Title: Drosophila melanogaster Serine/threonine-protein phosphatase Pgam5, mitochondrial (Pgam5) [O46084]

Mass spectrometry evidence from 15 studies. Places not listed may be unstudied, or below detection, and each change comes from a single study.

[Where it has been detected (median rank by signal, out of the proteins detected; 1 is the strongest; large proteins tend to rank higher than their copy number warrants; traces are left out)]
male accessory gland  no. 850 of 1500 (1 study)
head  no. 1700 of 5300 (3 studies, 1600 to 2200)
whole body  no. 1700 of 4900 (2 studies, 1700 to 1800)
flight muscle  no. 1500 of 2200 (1 study)
S2R+ cells  no. 2500 of 4200 (1 study)
larva  no. 3100 of 5100 (2 studies, 2800 to 3500)
prepupa  no. 4000 of 6900 (1 study)
testis  no. 3900 of 5700 (1 study)

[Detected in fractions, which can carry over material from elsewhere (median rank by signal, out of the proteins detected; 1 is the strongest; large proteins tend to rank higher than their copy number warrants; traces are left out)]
embryo, nucleus  no. 530 of 3600 (1 study)
L2-4 cells, chromatin  no. 560 of 3400 (1 study)
Kc167 cells, nucleus  no. 740 of 3600 (1 study)

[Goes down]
dissected guts of adult female Drosophila melanogaster | P. entomophila infection (16 h) vs uninfected | 1.6-fold (n=5)
indirect flight muscles of adult Drosophila melanogaster | salm knockdown vs wild type | 1.7-fold (n=2)

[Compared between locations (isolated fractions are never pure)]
Drosophila melanogaster | jump muscle vs flight muscle | 1.4-fold lower (n=2)